Felis catus CPPED1 Serine/threonine-protein phosphatase CPPED1

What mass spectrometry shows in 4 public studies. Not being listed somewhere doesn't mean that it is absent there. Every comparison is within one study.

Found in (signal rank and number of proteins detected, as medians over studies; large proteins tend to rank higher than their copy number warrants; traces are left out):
brain | rank 600 of 1300 (1 study)
renal cortex | rank 1200 of 2600 (1 study)
skeletal muscle | rank 1300 of 2100 (1 study)
oocytes | rank 1900 of 3200 (1 study)